Human MCF-7 lysate proteins captured by His6-tagged Max versus His6-GFP on nickel micro-columns

Recombinant His6-tagged Max was mixed with MCF-7 breast cancer cell lysate and the complexes were captured on small nickel-affinity columns packed in pipette tips. Max is the obligate DNA-binding partner of the Myc oncoprotein, so proteins that co-purify with it approximate the Myc–Max interactome. His6-tagged GFP, handled the same way, serves as the background control.

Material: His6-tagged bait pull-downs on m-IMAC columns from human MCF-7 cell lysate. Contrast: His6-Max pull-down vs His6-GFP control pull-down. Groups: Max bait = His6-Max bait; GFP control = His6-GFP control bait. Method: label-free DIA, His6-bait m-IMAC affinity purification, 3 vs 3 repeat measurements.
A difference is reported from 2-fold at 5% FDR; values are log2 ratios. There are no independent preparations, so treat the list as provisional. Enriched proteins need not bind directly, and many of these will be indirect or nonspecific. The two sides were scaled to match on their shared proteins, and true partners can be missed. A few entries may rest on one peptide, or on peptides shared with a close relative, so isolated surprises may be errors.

Of 7067 proteins tested, 542 were enriched.

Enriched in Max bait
symbol	accession	log2_fold_change	same_direction_in
MYC	P01106	+7.2	3/3
ANP32B	Q92688	+6.7	3/3
ANP32A	P39687	+4.9	3/3
SET	Q01105	+4.7	3/3
ZRANB2	O95218	+4.1	3/3
CNBP	P62633	+4.0	3/3
NPM3	O75607	+3.2	3/3
JARID2	Q92833	+3.1	3/3
H3C15	Q71DI3	+3.0	3/3
DDX31	Q9H8H2	+3.0	3/3
TRIM26	Q12899	+2.8	3/3
ATAD5	Q96QE3	+2.8	3/3
XPC	Q01831	+2.8	3/3
ZBTB41	Q5SVQ8	+2.7	3/3
TTF1	Q15361	+2.7	3/3
ZNF317	Q96PQ6	+2.7	3/3
LLPH	Q9BRT6	+2.7	3/3
SMAP	O00193	+2.7	3/3
ZNF689	Q96CS4	+2.6	3/3
ZNF467	Q7Z7K2	+2.6	3/3
ZNF761	Q86XN6	+2.6	3/3
NPM1	P06748	+2.6	3/3
NOLC1	Q14978	+2.6	3/3
BRD2	P25440	+2.6	3/3
EXOSC10	Q01780	+2.6	3/3
RPS11	P62280	+2.5	3/3
RPL17	P18621	+2.5	3/3
PARP1	P09874	+2.5	3/3
ZNF564	Q8TBZ8	+2.5	3/3
UTP25	Q68CQ4	+2.5	3/3
UBTF	P17480	+2.5	3/3
NCL	P19338	+2.5	3/3
GNL3	Q9BVP2	+2.5	3/3
ZNF623	O75123	+2.5	3/3
H3-7	Q5TEC6	+2.5	3/3
RPL34	P49207	+2.5	3/3
BRD1	O95696	+2.5	3/3
MBD1	Q9UIS9	+2.4	3/3
AIF1L	Q9BQI0	+2.4	3/3
RRP8	O43159	+2.4	3/3
RPLP2	P05387	+2.4	3/3
RTF1	Q92541	+2.4	3/3
C8orf33	Q9H7E9	+2.4	3/3
BAZ1B	Q9UIG0	+2.4	3/3
RPL36AL	Q969Q0	+2.4	3/3
PPIF	P30405	+2.4	3/3
RPL18A	Q02543	+2.4	3/3
RPL27A	P46776	+2.4	3/3
PPAN	Q9NQ55	+2.4	3/3
DDX24	Q9GZR7	+2.3	3/3
RPL36	Q9Y3U8	+2.3	3/3
NVL	O15381	+2.3	3/3
KRI1	Q8N9T8	+2.3	3/3
CWC22	Q9HCG8	+2.3	3/3
ZBTB11	O95625	+2.3	3/3
GPC4	O75487	+2.2	3/3
RPL36A	P83881	+2.2	3/3
KAT6A	Q92794	+2.2	3/3
NOC3L	Q8WTT2	+2.2	3/3
RACK1	P63244	+2.2	3/3
TFAP2C	Q92754	+2.2	3/3
RPL24	P83731	+2.2	3/3
POLRMT	O00411	+2.2	3/3
H2BC26	Q8N257	+2.2	3/3
RPL21	P46778	+2.2	3/3
CHLSN	Q9BRJ6	+2.2	3/3
YY1	P25490	+2.2	3/3
ZNF93	P35789	+2.2	3/3
CENPC	Q03188	+2.2	3/3
RPL8	P62917	+2.2	3/3
ZNF101	Q8IZC7	+2.2	3/3
MACROH2A2	Q9P0M6	+2.2	3/3
RPL12	P30050	+2.2	3/3
RBM28	Q9NW13	+2.2	3/3
NYNRIN	Q9P2P1	+2.1	3/3
DNAJC9	Q8WXX5	+2.1	3/3
RPL13	P26373	+2.1	3/3
RPL11	P62913	+2.1	3/3
ZNF121	P58317	+2.1	3/3
RPL19	P84098	+2.1	3/3
RPL13A	P40429	+2.1	3/3
RPL3	P39023	+2.1	3/3
ZNF384	Q8TF68	+2.1	3/3
RPL10A	P62906	+2.1	3/3
RPL4	P36578	+2.1	3/3
MAFG	O15525	+2.1	3/3
RRP1B	Q14684	+2.1	3/3
ZNF480	Q8WV37	+2.1	3/3
ANP32E	Q9BTT0	+2.1	3/3
MACROH2A1	O75367	+2.1	3/3
GTPBP4	Q9BZE4	+2.1	3/3
ZNF800	Q2TB10	+2.1	3/3
PRDM10	Q9NQV6	+2.1	3/3
PARP2	Q9UGN5	+2.1	3/3
ZNF354A	O60765	+2.1	3/3
CBX5	P45973	+2.1	3/3
WDR5B	Q86VZ2	+2.1	3/3
GLYR1	Q49A26	+2.1	3/3
NSD2	O96028	+2.1	3/3
RPLP1	P05386	+2.1	3/3
H2AX	P16104	+2.1	3/3
RPL7A	P62424	+2.1	3/3
RPL32	P62910	+2.1	3/3
NSD1	Q96L73	+2.1	3/3
ZNF668	Q96K58	+2.1	3/3
PDCD11	Q14690	+2.1	3/3
RPL14	P50914	+2.1	3/3
BMS1	Q14692	+2.1	3/3
NIP7	Q9Y221	+2.1	3/3
H2BC12	O60814	+2.1	3/3
RPL10	P27635	+2.0	3/3
RPL7	P18124	+2.0	3/3
RPL15	P61313	+2.0	3/3
MYBBP1A	Q9BQG0	+2.0	3/3
RPL6	Q02878	+2.0	3/3
SECISBP2	Q96T21	+2.0	3/3
IQCE	Q6IPM2	+2.0	3/3
ZNF770	Q6IQ21	+2.0	3/3
H3-3A	P84243	+2.0	3/3
RPS23	P62266	+2.0	3/3
RSL24D1	Q9UHA3	+2.0	3/3
ZNF48	Q96MX3	+2.0	3/3
RPL18	Q07020	+2.0	3/3
H3C1	P68431	+2.0	3/3
RPL28	P46779	+2.0	3/3
PUM3	Q15397	+2.0	3/3
RSL1D1	O76021	+2.0	3/3
RPLP0	P05388	+2.0	3/3
SDC4	P31431	+2.0	3/3
EBNA1BP2	Q99848	+2.0	3/3
PRKDC	P78527	+2.0	3/3
ZNF431	Q8TF32	+2.0	3/3
XRCC6	P12956	+2.0	3/3
XRCC5	P13010	+2.0	3/3
ZCCHC7	Q8N3Z6	+2.0	3/3
SPECC1L	Q69YQ0	+2.0	3/3
H2AC11/H2AC12/H2AC14/…	P0C0S8	+2.0	3/3
RPL37	P61927	+2.0	3/3
RPL5	P46777	+2.0	3/3
XRN1	Q8IZH2	+2.0	3/3
EXT1	Q16394	+2.0	3/3
CTCF	P49711	+1.9	3/3
BRD3	Q15059	+1.9	3/3
RBM34	P42696	+1.9	3/3
CEBPB	P17676	+1.9	3/3
CACHD1	Q5VU97	+1.9	3/3
NSA2	O95478	+1.9	3/3
RPL27	P61353	+1.9	3/3
MECP2	P51608	+1.9	3/3
ZFP62	Q8NB50	+1.9	3/3
GRWD1	Q9BQ67	+1.9	3/3
NOL9	Q5SY16	+1.9	3/3
ZNF16	P17020	+1.9	3/3
SURF6	O75683	+1.9	3/3
MYH10	P35580	+1.9	3/3
ZXDC	Q2QGD7	+1.9	3/3
FBH1	Q8NFZ0	+1.9	3/3
TOP2A	P11388	+1.9	3/3
CEP78	Q5JTW2	+1.9	3/3
BOP1	Q14137	+1.9	3/3
H4C1	P62805	+1.9	3/3
BRIX1	Q8TDN6	+1.9	3/3
NOP2	P46087	+1.9	3/3
GZF1	Q9H116	+1.9	3/3
CEBPZ	Q03701	+1.9	3/3
RPS8	P62241	+1.9	3/3
AXIN1	O15169	+1.9	3/3
ZFY/ZFX	P08048	+1.9	3/3
LEO1	Q8WVC0	+1.9	3/3
FARS2	O95363	+1.9	3/3
TONSL	Q96HA7	+1.9	3/3
RPL30	P62888	+1.9	3/3
NMNAT1	Q9HAN9	+1.9	3/3
PWP1	Q13610	+1.9	3/3
TFAP2A	P05549	+1.9	3/3
ZNF692	Q9BU19	+1.9	3/3
CFAP44	Q96MT7	+1.9	2/2
MRTO4	Q9UKD2	+1.9	3/3
ZNF629	Q9UEG4	+1.9	3/3
RPS6	P62753	+1.9	3/3
RPL35A	P18077	+1.9	3/3
ZNF146	Q15072	+1.9	3/3
ZNF672	Q499Z4	+1.8	3/3
GPC1	P35052	+1.8	3/3
EIF3J	O75822	+1.8	3/3
ZNF652	Q9Y2D9	+1.8	3/3
H2AC21	Q8IUE6	+1.8	3/3
PRDM15	P57071	+1.8	3/3
MGME1	Q9BQP7	+1.8	3/3
PAF1	Q8N7H5	+1.8	3/3
AFG2A	Q8NB90	+1.8	3/3
ZNF627	Q7L945	+1.8	3/3
ZNF460	Q14592	+1.8	3/3
ZNF574	Q6ZN55	+1.8	3/3
ZNF316	A6NFI3	+1.8	3/3
MYH9	P35579	+1.8	3/3
SEMA3C	Q99985	+1.8	3/3
SUPT16H	Q9Y5B9	+1.8	3/3
LAS1L	Q9Y4W2	+1.8	3/3
AURKAIP1	Q9NWT8	+1.8	3/3
TUT7	Q5VYS8	+1.8	3/3
ZNF114	Q8NC26	+1.8	3/3
REXO4	Q9GZR2	+1.8	3/3
AFG2B	Q9BVQ7	+1.8	3/3
SERBP1	Q8NC51	+1.8	3/3
RPS26	P62854	+1.8	3/3
WDR76	Q9H967	+1.8	3/3
RPS21	P63220	+1.8	3/3
RBAK	Q9NYW8	+1.8	3/3
AFF4	Q9UHB7	+1.8	3/3
FAM111A	Q96PZ2	+1.7	3/3
TRIM56	Q9BRZ2	+1.7	3/3
RBM19	Q9Y4C8	+1.7	3/3
ZNF512	Q96ME7	+1.7	3/3
DDX21	Q9NR30	+1.7	3/3
BLM	P54132	+1.7	3/3
RSF1	Q96T23	+1.7	3/3
TPM4	P67936	+1.7	3/3
CWC27	Q6UX04	+1.7	3/3
RPSA	P08865	+1.7	3/3
SENP3	Q9H4L4	+1.7	3/3
AGL	P35573	+1.7	3/3
ZNF768	Q9H5H4	+1.7	3/3
DDX10	Q13206	+1.7	3/3
DDX54	Q8TDD1	+1.7	3/3
ADISSP	Q9GZN8	+1.7	3/3
KLHL22	Q53GT1	+1.7	3/3
CCDC71L	Q8N9Z2	+1.7	3/3
TOP2B	Q02880	+1.7	3/3
TPM1	P09493	+1.7	3/3
RPS17	P08708	+1.7	3/3
RRS1	Q15050	+1.7	3/3
HADHB	P55084	+1.7	3/3
TENT4B	Q8NDF8	+1.7	3/3
OASL	Q15646	+1.7	3/3
WDR55	Q9H6Y2	+1.7	3/3
HASPIN	Q8TF76	+1.7	3/3
RPF2	Q9H7B2	+1.7	3/3
BAZ2A	Q9UIF9	+1.7	3/3
PWWP2A	Q96N64	+1.7	3/3
URB2	Q14146	+1.7	3/3
SPTY2D1	Q68D10	+1.7	3/3
PPIA	P62937	+1.7	3/3
RPS13	P62277	+1.6	3/3
CTR9	Q6PD62	+1.6	3/3
HJURP	Q8NCD3	+1.6	3/3
ZNF512B	Q96KM6	+1.6	3/3
PINX1	Q96BK5	+1.6	3/3
NOC2L	Q9Y3T9	+1.6	3/3
SRSF5	Q13243	+1.6	3/3
DECR1	Q16698	+1.6	3/3
ZNF526	Q8TF50	+1.6	3/3
RPL26	P61254	+1.6	3/3
RPL26L1	Q9UNX3	+1.6	3/3
ZNF888	P0CJ79	+1.6	3/3
MKI67	P46013	+1.6	3/3
RPS12	P25398	+1.6	3/3
PBRM1	Q86U86	+1.6	3/3
HP1BP3	Q5SSJ5	+1.6	3/3
HLTF	Q14527	+1.6	3/3
TSPYL1	Q9H0U9	+1.6	3/3
ORC1	Q13415	+1.6	3/3
PPP1R10	Q96QC0	+1.6	3/3
SSRP1	Q08945	+1.6	3/3
ZNF91	Q05481	+1.6	3/3
TOP1	P11387	+1.6	3/3
RPF1	Q9H9Y2	+1.6	3/3
DDX51	Q8N8A6	+1.6	3/3
MAK16	Q9BXY0	+1.6	3/3
IHO1	Q8IYA8	+1.6	3/3
ZSCAN21	Q9Y5A6	+1.6	3/3
GNL2	Q13823	+1.6	3/3
GTF2A1	P52655	+1.6	3/3
SENP5	Q96HI0	+1.6	3/3
NOL8	Q76FK4	+1.6	3/3
RFC1	P35251	+1.6	3/3
ZNF444	Q8N0Y2	+1.6	3/3
RPS16	P62249	+1.6	3/3
RPL7L1	Q6DKI1	+1.5	3/3
HADHA	P40939	+1.5	3/3
DDX27	Q96GQ7	+1.5	3/3
ZNF644	Q9H582	+1.5	3/3
CEP57	Q86XR8	+1.5	3/3
AP3B1	O00203	+1.5	3/3
RRP15	Q9Y3B9	+1.5	3/3
NOP56	O00567	+1.5	3/3
CSNK2A1	P68400	+1.5	3/3
POP1	Q99575	+1.5	3/3
URB1	O60287	+1.5	3/3
USP36	Q9P275	+1.5	3/3
DDX56	Q9NY93	+1.5	3/3
NOM1	Q5C9Z4	+1.5	3/3
WDR12	Q9GZL7	+1.5	3/3
TPM3	P06753	+1.5	3/3
DROSHA	Q9NRR4	+1.5	3/3
RPS4X	P62701	+1.5	3/3
RPL37A	P61513	+1.5	3/3
LRRFIP2	Q9Y608	+1.5	3/3
HERC5	Q9UII4	+1.5	3/3
TBC1D29P	Q9UFV1	+1.5	3/3
MTERF1	Q99551	+1.5	3/3
GRSF1	Q12849	+1.5	3/3
ZNF701	Q9NV72	+1.5	3/3
RPS3A	P61247	+1.5	3/3
C18orf21	Q32NC0	+1.5	3/3
LIG3	P49916	+1.5	3/3
ESF1	Q9H501	+1.5	3/3
ATAD2	Q6PL18	+1.5	3/3
CTSC	P53634	+1.5	3/3
ZNF362	Q5T0B9	+1.5	3/3
RPS9	P46781	+1.5	3/3
AP3D1	O14617	+1.5	3/3
EIF6	P56537	+1.5	3/3
RPS20	P60866	+1.5	3/3
CENPB	P07199	+1.5	3/3
RSBN1L	Q6PCB5	+1.5	3/3
NAA40	Q86UY6	+1.4	3/3
RCL1	Q9Y2P8	+1.4	3/3
POLG	P54098	+1.4	3/3
SMURF2	Q9HAU4	+1.4	3/3
BAZ1A	Q9NRL2	+1.4	3/3
SULF2	Q8IWU5	+1.4	3/3
YTHDC2	Q9H6S0	+1.4	3/3
AP3M1	Q9Y2T2	+1.4	3/3
TEX10	Q9NXF1	+1.4	3/3
CHD2	O14647	+1.4	3/3
TAF1C	Q15572	+1.4	3/3
ZNF595	Q8IYB9	+1.4	3/3
CBX4	O00257	+1.4	3/3
ASPM	Q8IZT6	+1.4	3/3
KIN	O60870	+1.4	3/3
INCENP	Q9NQS7	+1.4	3/3
PRKRA	O75569	+1.4	3/3
NOL4L	Q96MY1	+1.4	3/3
BRPF1	P55201	+1.4	3/3
AP3S1	Q92572	+1.4	3/3
TDP1	Q9NUW8	+1.4	3/3
ZNF592	Q92610	+1.4	3/3
AP3M2	P53677	+1.4	3/3
GON4L	Q3T8J9	+1.4	3/3
GNL3L	Q9NVN8	+1.4	3/3
ZMYM3	Q14202	+1.4	3/3
SDC1	P18827	+1.4	3/3
WDR74	Q6RFH5	+1.4	3/3
PPP1R9B	Q96SB3	+1.4	3/3
RSBN1	Q5VWQ0	+1.4	3/3
ZC3H10	Q96K80	+1.4	3/3
LGALS1	P09382	+1.4	3/3
RPS2	P15880	+1.4	3/3
RPL9	P32969	+1.4	3/3
DHX57	Q6P158	+1.4	3/3
RPS28	P62857	+1.4	3/3
MCM10	Q7L590	+1.4	3/3
SEMA3F	Q13275	+1.4	3/3
DGCR8	Q8WYQ5	+1.4	3/3
PURB	Q96QR8	+1.4	3/3
DNMT3A	Q9Y6K1	+1.4	3/3
RRP9	O43818	+1.4	3/3
LACTB	P83111	+1.4	3/3
RBM4	Q9BWF3	+1.4	3/3
DNTTIP2	Q5QJE6	+1.4	3/3
RBM4B	Q9BQ04	+1.4	3/3
JRK	O75564	+1.4	3/3
ZC3H3	Q8IXZ2	+1.4	3/3
ELL3	Q9HB65	+1.4	3/3
INO80	Q9ULG1	+1.3	3/3
CDC73	Q6P1J9	+1.3	3/3
RPS18	P62269	+1.3	3/3
EIF1AX	P47813	+1.3	3/3
PPIB	P23284	+1.3	3/3
R3HCC1	Q9Y3T6	+1.3	3/3
ODF2	Q5BJF6	+1.3	3/3
FTSJ3	Q8IY81	+1.3	3/3
NLE1	Q9NVX2	+1.3	3/3
MORC2	Q9Y6X9	+1.3	3/3
MLLT1	Q03111	+1.3	3/3
UTP11	Q9Y3A2	+1.3	3/3
ARK2N	Q96B23	+1.3	3/3
MRM1	Q6IN84	+1.3	3/3
MTF2	Q9Y483	+1.3	3/3
RPS5	P46782	+1.3	3/3
FAM111B	Q6SJ93	+1.3	3/3
DDX50	Q9BQ39	+1.3	3/3
MLLT3	P42568	+1.3	3/3
METTL18	O95568	+1.3	3/3
ELOF1	P60002	+1.3	3/3
RPS14	P62263	+1.3	3/3
GTF3C1	Q12789	+1.3	3/3
TCOF1	Q13428	+1.3	3/3
WDR36	Q8NI36	+1.3	3/3
ZNF771	Q7L3S4	+1.3	3/3
ZFHX3	Q15911	+1.3	3/3
VEZF1	Q14119	+1.3	3/3
MIS18BP1	Q6P0N0	+1.3	3/3
RPS19	P39019	+1.3	3/3
TASP1	Q9H6P5	+1.3	3/3
BCL11B	Q9C0K0	+1.3	3/3
RPS15	P62841	+1.3	3/3
ZRANB3	Q5FWF4	+1.3	3/3
RPL29	P47914	+1.3	3/3
BAZ2B	Q9UIF8	+1.3	3/3
ISG20L2	Q9H9L3	+1.3	3/3
MARF1	Q9Y4F3	+1.3	3/3
ELL	P55199	+1.3	3/3
H1-4	P10412	+1.3	3/3
ZNF799/ZNF443	Q96GE5	+1.3	3/3
RRP12	Q5JTH9	+1.3	3/3
BBX	Q8WY36	+1.3	3/3
HPSE	Q9Y251	+1.3	3/3
SUGP2	Q8IX01	+1.3	3/3
FBL	P22087	+1.3	3/3
RPL31	P62899	+1.3	3/3
NSRP1	Q9H0G5	+1.3	3/3
SPOUT1	Q5T280	+1.3	3/3
PAK1IP1	Q9NWT1	+1.3	3/3
PWP2	Q15269	+1.3	3/3
ZC3H8	Q8N5P1	+1.3	3/3
DHX30	Q7L2E3	+1.3	3/3
ASTE1	Q2TB18	+1.2	3/3
CPNE2	Q96FN4	+1.2	3/3
AHDC1	Q5TGY3	+1.2	3/3
NEPRO	Q6NW34	+1.2	3/3
UTP23	Q9BRU9	+1.2	3/3
FOXJ3	Q9UPW0	+1.2	3/3
TRMT6	Q9UJA5	+1.2	3/3
SPATS2L	Q9NUQ6	+1.2	3/3
ZMYND11	Q15326	+1.2	3/3
STK39	Q9UEW8	+1.2	3/3
RPS29	P62273	+1.2	3/3
UHRF1	Q96T88	+1.2	3/3
POLG2	Q9UHN1	+1.2	3/3
BUD13	Q9BRD0	+1.2	3/3
RPS25	P62851	+1.2	3/3
RPS3	P23396	+1.2	3/3
SDAD1	Q9NVU7	+1.2	3/3
MSH3	P20585	+1.2	3/3
PELP1	Q8IZL8	+1.2	3/3
EAF1	Q96JC9	+1.2	3/3
MPRIP	Q6WCQ1	+1.2	3/3
KBTBD7	Q8WVZ9	+1.2	3/3
APTX	Q7Z2E3	+1.2	3/3
CLASRP	Q8N2M8	+1.2	3/3
REPIN1	Q9BWE0	+1.2	3/3
MYL12B/MYL12A	O14950	+1.2	3/3
DNMT3B	Q9UBC3	+1.2	3/3
THAP12	O43422	+1.2	3/3
TBL2	Q9Y4P3	+1.2	3/3
ZNF451	Q9Y4E5	+1.2	3/3
DCAF12	Q5T6F0	+1.2	3/3
DDX52	Q9Y2R4	+1.2	3/3
H1-0	P07305	+1.2	3/3
MMTAG2	Q9BU76	+1.2	3/3
CHD7	Q9P2D1	+1.2	3/3
POLR1A	O95602	+1.2	3/3
USP21	Q9UK80	+1.2	3/3
FBXW4	P57775	+1.2	3/3
H2AZ1/H2AZ2	P0C0S5	+1.2	3/3
CCDC137	Q6PK04	+1.2	3/3
RBMX2	Q9Y388	+1.2	3/3
ZNF777	Q9ULD5	+1.2	3/3
FAM193B	Q96PV7	+1.2	3/3
TRMT61A	Q96FX7	+1.2	3/3
BRD7	Q9NPI1	+1.2	3/3
EXOSC3	Q9NQT5	+1.2	3/3
NAP1L1	P55209	+1.1	3/3
H1-3	P16402	+1.1	3/3
MPHOSPH6	Q99547	+1.1	3/3
WDR18	Q9BV38	+1.1	3/3
MEN1	O00255	+1.1	3/3
PHF14	O94880	+1.1	3/3
TET2	Q6N021	+1.1	3/3
SETX	Q7Z333	+1.1	3/3
SND1	Q7KZF4	+1.1	3/3
RRP7A	Q9Y3A4	+1.1	3/3
PURA	Q00577	+1.1	3/3
HDGFL2	Q7Z4V5	+1.1	3/3
USP46	P62068	+1.1	3/3
MAFK	O60675	+1.1	3/3
ZNF281	Q9Y2X9	+1.1	3/3
H1-5	P16401	+1.1	3/3
LENG1	Q96BZ8	+1.1	3/3
ZKSCAN4	Q969J2	+1.1	3/3
HELZ2	Q9BYK8	+1.1	3/3
ANKRD11	Q6UB99	+1.1	3/3
ZBTB1	Q9Y2K1	+1.1	3/3
CINP	Q9BW66	+1.1	3/3
ZC3H4	Q9UPT8	+1.1	3/3
HNRNPU	Q00839	+1.1	3/3
CHD6	Q8TD26	+1.1	3/3
DDX47	Q9H0S4	+1.1	3/3
GATA3	P23771	+1.1	3/3
TEC	P42680	+1.1	3/3
EXOSC1	Q9Y3B2	+1.1	3/3
ZNF408	Q9H9D4	+1.1	3/3
MDC1	Q14676	+1.1	3/3
ZNF100	Q8IYN0	+1.1	3/3
CDCA8	Q53HL2	+1.1	3/3
POLR1B	Q9H9Y6	+1.1	3/3
CBX6	O95503	+1.1	3/3
NOP58	Q9Y2X3	+1.1	3/3
ELOA	Q14241	+1.1	3/3
PES1	O00541	+1.1	3/3
BCKDK	O14874	+1.1	3/3
C1D	Q13901	+1.1	3/3
NOL10	Q9BSC4	+1.1	3/3
CDK5RAP2	Q96SN8	+1.1	3/3
HEATR1	Q9H583	+1.1	3/3
NKRF	O15226	+1.1	3/3
MAP7D1	Q3KQU3	+1.1	3/3
XRCC1	P18887	+1.1	3/3
GPATCH2	Q9NW75	+1.1	3/3
GTF3C2	Q8WUA4	+1.1	3/3
MYEF2	Q9P2K5	+1.1	3/3
NIFK	Q9BYG3	+1.0	3/3
ZFR	Q96KR1	+1.0	3/3
SRFBP1	Q8NEF9	+1.0	3/3
TOX4	O94842	+1.0	3/3
TRMT2A	Q8IZ69	+1.0	3/3
ZNF184	Q99676	+1.0	3/3
IBTK	Q9P2D0	+1.0	3/3
RPS24	P62847	+1.0	3/3
TRIM41	Q8WV44	+1.0	3/3
TAF1B	Q53T94	+1.0	3/3
DUS3L	Q96G46	+1.0	3/3
TSPYL5	Q86VY4	+1.0	3/3
UTP20	O75691	+1.0	3/3
DPY30	Q9C005	+1.0	3/3
EXOSC9	Q06265	+1.0	3/3
CEBPA	P49715	+1.0	3/3
CENPN	Q96H22	+1.0	3/3
RIOX2	Q8IUF8	+1.0	3/3
KIF1C	O43896	+1.0	3/3
CCNL2	Q96S94	+1.0	3/3
PRR11	Q96HE9	+1.0	3/3
SSB	P05455	+1.0	3/3
LZTS2	Q9BRK4	+1.0	3/3
OAS3	Q9Y6K5	+1.0	3/3
CCDC149	Q6ZUS6	+1.0	3/3
SMURF1	Q9HCE7	+1.0	3/3
PYM1	Q9BRP8	+1.0	3/3
ERCC6	Q03468	+1.0	3/3
EXOSC2	Q13868	+1.0	3/3

MYC is the most strongly enriched lysate protein, as expected for Max's dimerization partner. Acidic nuclear chaperones (ANP32A, ANP32B, SET, NPM1, NPM3) are also prominent, together with nucleolar and ribosome-biogenesis factors such as NOLC1, DDX31 and EXOSC10 and several zinc-finger proteins. The bait was added to the lysate after lysis, so some associations may form in the extract and need not occur in intact cells. The three replicates per condition are technical repeats from a single cell line, so they do not capture biological variability.